**PPFIA1 (Liprin-alpha-1), Homo sapiens (entries 1 to 236 of 709)**

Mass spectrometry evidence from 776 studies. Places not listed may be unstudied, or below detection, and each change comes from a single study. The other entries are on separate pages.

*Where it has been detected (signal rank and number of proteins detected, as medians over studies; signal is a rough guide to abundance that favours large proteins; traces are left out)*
mammary xenograft tumor (Homo sapiens with Mus musculus)  rank 280 of 8100 (1 study)
451Lu cells  rank 370 of 4000 (1 study)
K029A cells  rank 500 of 6600 (1 study)
foreskin fibroblasts  rank 560 of 7200 (1 study)
fibroblastic foci  rank 400 of 2700 (1 study)
embryoid bodies  rank 680 of 7200 (1 study)
A431/CCKBR cells  rank 570 of 3500 (1 study)
OECM-1 cells  rank 820 of 6700 (1 study)
KBM-7 cells  rank 900 of 7500 (1 study)
NCI-H1568 cells  rank 890 of 7200 (1 study)
hESC-derived organoids  rank 910 of 7200 (1 study)
iPSC-derived retinal pigment epithelium  rank 950 of 7600 (1 study)
SK-MEL-239 cells  rank 750 of 4700 (1 study)
OCI-Ly1 cells  rank 980 of 7900 (1 study)
LM2 cells  rank 960 of 7400 (1 study)
RC-K8 cells  rank 1000 of 7800 (1 study)
pancreatic neuroendocrine neoplasm  rank 960 of 7000 (1 study)
HCCLM3 cells  rank 910 of 5800 (1 study)
cancer cell lines  rank 1100 of 6900 (2 studies, 980 to 1200)
Hep3B2.1-7 cells  rank 1100 of 6600 (1 study)
Ishikawa cells  rank 1100 of 6800 (1 study)
synovial membrane  rank 1100 of 7000 (1 study)
tumor  rank 1100 of 6200 (1 study)
SW480 and SW620 cells  rank 850 of 3700 (1 study)
LS1034 cells  rank 1300 of 7900 (1 study)
ABC-1 cells  rank 850 of 3300 (1 study)
kidney tubular epithelial cells  rank 1400 of 9200 (1 study)
SNU-423 cells  rank 1300 of 6600 (1 study)
cultured breast cell line  rank 1300 of 6900 (1 study)
SCaBER cells  rank 1200 of 5400 (1 study)
iPSC-derived astrocytes (Homo sapiens with JC polyomavirus)  rank 1400 of 7600 (1 study)
renal proximal tubular epithelial cells (Homo sapiens with BK polyomavirus)  rank 1400 of 7500 (1 study)
renal proximal tubular epithelial cells  rank 1400 of 7500 (1 study)
urothelial cells (Homo sapiens with BK polyomavirus)  rank 1400 of 7500 (1 study)
mammary epithelial and breast cancer cell lines  rank 1100 of 4300 (1 study)
NCI-H2030 cells  rank 1300 of 6200 (1 study)
COR-L24 cells  rank 1500 of 8500 (1 study)
KM12L4a cells  rank 1300 of 5600 (1 study)
LS180 cells  rank 1800 of 11000 (1 study)
osteoblasts  rank 1500 of 7100 (1 study)
urothelial cells  rank 1500 of 7500 (1 study)
cervical squamous cell carcinoma cells  rank 1400 of 6300 (1 study)
TT cells  rank 1600 of 8100 (1 study)
MD55A3 cells  rank 1600 of 7700 (1 study)
valve interstitial cells  rank 1600 of 7600 (1 study)
HaCaT cells (Homo sapiens with Human alphaherpesvirus 1)  rank 1400 of 5800 (1 study)
NALM-6 cells  rank 1700 of 8100 (1 study)
urothelial tumoroids  rank 1100 of 3800 (1 study)
trophectoderm-like cells  rank 1700 of 8600 (1 study)
Huh7 cells (Homo sapiens with SARS coronavirus)  rank 1500 of 6500 (1 study)
A431 cells  rank 1500 of 6200 (4 studies, 1300 to 1600)
NCI-H929 cells  rank 1800 of 8500 (1 study)
MDA-MB-468 cells  rank 1600 of 6700 (3 studies, 1400 to 2700)
SK-MEL-28 cells  rank 2000 of 11000 (1 study)
lentoid bodies  rank 1800 of 8700 (1 study)
A673 cells  rank 1500 of 5900 (2 studies, 1200 to 1900)
HFFF2 cells  rank 1600 of 6700 (1 study)
SNU-C5 cells (Homo sapiens with Escherichia coli)  rank 1900 of 9100 (1 study)
BT-20 cells  rank 1800 of 8100 (1 study)
spleen  rank 1100 of 3200 (1 study)
midbrain organoids  rank 1600 of 6300 (1 study)
SK-MEL-2 cells  rank 1700 of 6600 (1 study)
colorectal cancer organoids  rank 1600 of 6200 (1 study)
ovarian clear cell carcinoma cells  rank 1600 of 6100 (1 study)
SNU-C5 cells  rank 1900 of 8000 (1 study)
prefrontal cortex  rank 2000 of 8500 (1 study)
Ewing sarcoma cells  rank 1800 of 7300 (1 study)
MCF7 and T47D cells  rank 1900 of 7400 (1 study)
MNT-1 cells  rank 1700 of 5800 (2 studies, 1100 to 2200)
AsPC-1 cells  rank 1600 of 5300 (2 studies, 1500 to 1700)
EGI-1 cells  rank 1700 of 5800 (1 study)
HLE-B3 cells  rank 1500 of 4600 (1 study)
osteosarcoma cells  rank 1900 of 7100 (1 study)
temporal lobe  rank 1400 of 3800 (1 study)
JJN-3 cells  rank 2000 of 8400 (1 study)
SNU-387 cells  rank 1800 of 6300 (2 studies, 1500 to 2000)
fibroblasts (Homo sapiens with Murine respirovirus)  rank 1900 of 7300 (1 study)
soleus muscle  rank 1700 of 5800 (1 study)
pleura  rank 1700 of 5500 (1 study)
U-87 MG cells  rank 1900 of 7400 (3 studies, 1700 to 2800)
SK-BR-3 cells  rank 1700 of 5700 (2 studies)
BT-474 cells  rank 1700 of 5800 (4 studies, 1400 to 3400)
skeletal muscle myotubes  rank 1300 of 3300 (1 study)
ES-2 cells  rank 1600 of 4800 (1 study)
NCI-H1975 cells  rank 1700 of 5500 (2 studies, 1500 to 1900)
LNCaP AI cells  rank 1900 of 6700 (1 study)
synovial fibroblasts  rank 1800 of 6000 (1 study)
OPM-2 cells  rank 2100 of 8100 (1 study)
PEO1 cells  rank 1800 of 6300 (1 study)
BxPC-3 cells  rank 1400 of 3400 (2 studies)
NCI-H838 cells  rank 1300 of 3100 (1 study)
HFFF-TERT fibroblasts (Homo sapiens with human cytomegalovirus)  rank 1800 of 5800 (1 study)
HEK293A cells  rank 1600 of 4400 (1 study)
luminal progenitor cells  rank 1800 of 5800 (1 study)
293T cells (Homo sapiens with Severe acute respiratory syndrome coronavirus 2)  rank 2100 of 7600 (1 study)
CHME3 cells  rank 1500 of 3800 (1 study)
A549-hACE2 cells (Homo sapiens with Severe acute respiratory syndrome coronavirus 2)  rank 2000 of 6700 (1 study)
giant cell tumor of bone cells  rank 2000 of 7000 (1 study)
blood platelets  rank 1500 of 3700 (2 studies, 900 to 2100)
HUVEC-CS cells  rank 1900 of 5900 (1 study)
BT-549 cells  rank 2100 of 7000 (3 studies, 1700 to 2300)
low-grade serous ovarian carcinoma cell lines  rank 1800 of 5500 (1 study)
1321N1 cells  rank 2600 of 11000 (1 study)
Huh7 cells (Homo sapiens with MERS coronavirus)  rank 2100 of 6900 (1 study)
LP-1 cells  rank 2300 of 8100 (1 study)
NCI-H23 cells  rank 1900 of 6100 (2 studies, 1900 to 2000)
U251 cells  rank 1900 of 5400 (3 studies, 1600 to 2500)
glioblastoma cells  rank 2100 of 7200 (3 studies, 1200 to 2400)
OV81.2 cells  rank 2100 of 7200 (1 study)
KM12 cells  rank 1900 of 5500 (2 studies, 1500 to 2200)
A549-hACE2 cells  rank 2100 of 6700 (1 study)
SU.86.86 cells  rank 2300 of 7900 (1 study)
A549 cells (Homo sapiens with Severe acute respiratory syndrome coronavirus 2)  rank 2000 of 6000 (2 studies, 1300 to 2700)
SW1990 cells  rank 2100 of 7000 (1 study)
glioma stem cells  rank 2100 of 7000 (3 studies, 1600 to 2400)
HFFF-TERT fibroblasts  rank 2100 of 6900 (2 studies, 2100 to 2200)
VCaP cells  rank 2000 of 6300 (2 studies, 1600 to 2500)
meibomian gland carcinoma cells  rank 1600 of 3800 (1 study)
T47D cells  rank 1800 of 5200 (6 studies, 1300 to 2200)
WM239A cells  rank 2200 of 7200 (1 study)
RERF-LC-KJ cells  rank 1500 of 3300 (1 study)
ARPE-19 cells  rank 2100 of 6600 (2 studies, 840 to 3300)
iPSC-derived neural cells  rank 2400 of 8300 (1 study)
Huh7 cells (Homo sapiens with Severe acute respiratory syndrome coronavirus 2)  rank 2300 of 7600 (1 study)
hepatic stellate cells  rank 2100 of 6400 (1 study)
RKO cells  rank 2100 of 6500 (6 studies, 860 to 3400)
intermediate monocytes  rank 1700 of 4100 (1 study)
HFFF-TERT fibroblasts (Homo sapiens with Vaccinia virus)  rank 2200 of 6900 (2 studies)
iPSC-derived macrophages  rank 2200 of 7200 (2 studies, 1300 to 3200)
kidney tubulointerstitium  rank 2200 of 6800 (1 study)
bone marrow mesenchymal stem cells  rank 2200 of 7100 (1 study)
Caco-2 cells (Homo sapiens with Severe acute respiratory syndrome coronavirus 2)  rank 1900 of 5100 (4 studies, 1200 to 2900)
OE33 cells  rank 1800 of 4600 (2 studies, 1700 to 1900)
HaCaT cells  rank 2000 of 5800 (5 studies, 1400 to 4000)
hTERT RPE-1 cells  rank 2200 of 7100 (3 studies, 1900 to 2900)
LPS141 cells  rank 2200 of 6600 (1 study)
Ewing sarcoma xenograft tumors (Homo sapiens with Mus musculus)  rank 2000 of 5600 (1 study)
MDA-MB-231-LM2 cells  rank 2000 of 5600 (1 study)
H441 cells  rank 2400 of 7700 (2 studies, 1900 to 2800)
UPMM2 cells  rank 1500 of 3000 (1 study)
perirhinal cortex  rank 1900 of 4900 (1 study)
KG-1a cells  rank 2100 of 6000 (1 study)
SW620 cells  rank 2200 of 6700 (4 studies, 1700 to 2500)
GAMG cells  rank 2300 of 7000 (2 studies, 2100 to 2500)
GP2d cells  rank 2200 of 6200 (1 study)
A549-ACE2 cells (Homo sapiens with Severe acute respiratory syndrome coronavirus 2)  rank 2100 of 5700 (3 studies, 760 to 3700)
urothelial tumor cells  rank 1700 of 3700 (1 study)
SK-OV-3 cells  rank 1900 of 4400 (4 studies, 1400 to 2900)
mesenchymal stem cells  rank 2300 of 6900 (2 studies, 1700 to 3000)
HT-29 cells  rank 2400 of 7100 (6 studies, 520 to 3500)
articular chondrocytes  rank 2400 of 7200 (1 study)
MDA-MB-231 cells  rank 2200 of 6200 (17 studies, middle half 1700 to 2700)
aortic smooth muscle cells  rank 2100 of 5300 (1 study)
OVCAR-8 cells  rank 2300 of 6300 (2 studies, 820 to 3700)
TIG-3 cells  rank 2300 of 6700 (1 study)
A549-ACE2 cells  rank 2200 of 5700 (3 studies, 870 to 3700)
Hs 578T cells  rank 2200 of 5600 (2 studies, 1100 to 3200)
cancer-associated fibroblasts  rank 2400 of 6700 (2 studies, 990 to 3700)
SUM159PT cells  rank 2200 of 6000 (4 studies, 1700 to 2800)
Huh7 cells  rank 2500 of 7500 (8 studies, middle half 2200 to 3100)
UPMM3 cells  rank 1700 of 3200 (1 study)
293T cells  rank 2100 of 5400 (2 studies, 2100 to 2200)
MEL202 R625G-DEG cells  rank 2600 of 7900 (1 study)
occipital cortex  rank 1800 of 3800 (1 study)
HCT116 cells  rank 2300 of 6000 (25 studies, middle half 1900 to 2600)
Flp-In T-REx 293 cells  rank 2700 of 8300 (1 study)
SW1710 cells  rank 1500 of 2500 (1 study)
SKOV3-IP1 cells  rank 2300 of 6300 (1 study)
bone marrow mesenchymal stromal cells  rank 2100 of 4800 (2 studies, 1800 to 2300)
HEK293T cells  rank 2200 of 5600 (40 studies, middle half 1600 to 2700)
MCF-7 cells  rank 2300 of 6100 (22 studies, middle half 1600 to 3000)
kidney  rank 2400 of 6400 (1 study)
THP-1 macrophages (Homo sapiens with Vaccinia virus)  rank 2500 of 7200 (1 study)
premotor cortex  rank 1800 of 3700 (1 study)
embryonic stem cells  rank 2500 of 7200 (5 studies, 1600 to 3500)
iPSC-derived neurons  rank 2600 of 7500 (4 studies, 560 to 4400)
PANC-1 cells  rank 2600 of 7200 (4 studies, 830 to 3100)
UPMD2 cells  rank 1700 of 3200 (1 study)
enteroids  rank 2400 of 6300 (1 study)
carotid atherosclerotic plaque  rank 2000 of 4400 (1 study)
intestinal epithelial cell monolayers  rank 2200 of 5500 (1 study)
BJ-5ta cells  rank 2400 of 6400 (1 study)
PSN1 cells  rank 2900 of 8900 (1 study)
NT2 cells  rank 2400 of 6100 (2 studies, 910 to 3900)
SEM cells  rank 2800 of 8100 (1 study)
MM6 cells  rank 2400 of 5900 (1 study)
OMM2.5 cells  rank 1800 of 3400 (1 study)
HT-1080 cells  rank 2800 of 8500 (2 studies, 2700 to 3000)
pancreatic cancer cell lines  rank 1800 of 3500 (1 study)
CA1 region of hippocampus  rank 2200 of 5300 (1 study)
cultured adipocytes  rank 2400 of 6000 (1 study)
HFFF-TERT fibroblasts (Homo sapiens with Human betaherpesvirus 5)  rank 2600 of 7000 (2 studies, 1700 to 3500)
OCI-AML3 cells  rank 2100 of 4500 (2 studies, 1900 to 2200)
Mono-Mac-6 cells  rank 2400 of 6000 (1 study)
iPSC-derived myoblasts  rank 2400 of 5700 (1 study)
patient-derived tumoroids  rank 2500 of 6600 (1 study)
bronchial epithelial cells (Homo sapiens with Severe acute respiratory syndrome coronavirus 2)  rank 2300 of 5400 (1 study)
NB1 cells  rank 2900 of 8300 (2 studies, 2400 to 3300)
PNT1A cells  rank 2300 of 5300 (1 study)
neural stem cells  rank 2900 of 8400 (2 studies, 1600 to 4200)
retinal pigment epithelium  rank 2700 of 7100 (1 study)
olfactory neuroepithelial cells  rank 1700 of 2900 (1 study)
HEK293 cells  rank 2600 of 6800 (34 studies, middle half 1800 to 3500)
T-ALL cells  rank 2700 of 7500 (1 study)
MOLT-4 cells  rank 2400 of 5600 (2 studies, 1600 to 3100)
LX-2 cells  rank 2700 of 7300 (2 studies, 2500 to 2900)
mesangial cells  rank 2600 of 6800 (1 study)
MCF7-TR cells  rank 1800 of 3100 (1 study)
skeletal muscle fibers  rank 1700 of 2800 (2 studies, 1600 to 1800)
bronchial epithelial cells  rank 2400 of 5500 (1 study)
Merkel cell carcinoma xenograft tumor (Homo sapiens with Mus musculus)  rank 3300 of 11000 (1 study)
bronchial epithelial cells (Homo sapiens with Severe acute respiratory syndrome-related coronavirus)  rank 2400 of 5400 (1 study)
skin fibroblasts  rank 2100 of 4300 (6 studies, 1800 to 3900)
MelJuSo cells  rank 2600 of 6700 (1 study)
T24 cells  rank 2100 of 4400 (4 studies, 1600 to 3800)
naive pluripotent stem cells  rank 2100 of 4300 (1 study)
KYSE-270 cells  rank 3000 of 8300 (1 study)
UM-UC-3 cells  rank 2300 of 5200 (1 study)
liver sinusoidal endothelial cells  rank 2700 of 6800 (1 study)
Caco-2 cells  rank 2400 of 5200 (5 studies, 1100 to 3400)
RS4;11 cells  rank 2500 of 5800 (1 study)
gastric cancer cell lines  rank 2800 of 7500 (1 study)
HPAC cells  rank 2600 of 6100 (1 study)
fibroblasts  rank 2800 of 7300 (3 studies, 1900 to 3500)
placenta barrier model  rank 2700 of 7000 (1 study)
A-498 cells  rank 2800 of 7400 (1 study)
22Rv1 cells  rank 2500 of 5600 (6 studies, 1200 to 3200)
cultured cancer cells  rank 3000 of 8300 (1 study)
MAST109 cells  rank 3100 of 8700 (1 study)
KM12C cells  rank 2700 of 6800 (1 study)
SKM-1 cells  rank 2600 of 6000 (1 study)
entorhinal cortex  rank 2300 of 4800 (1 study)
LNCaP cells  rank 2600 of 6100 (6 studies, 2000 to 3800)
stem cell-derived cerebral organoids  rank 2500 of 5600 (1 study)
HPAF-II cells  rank 2300 of 4900 (1 study)
JHOC-5 cells  rank 2800 of 6900 (2 studies, 2600 to 3000)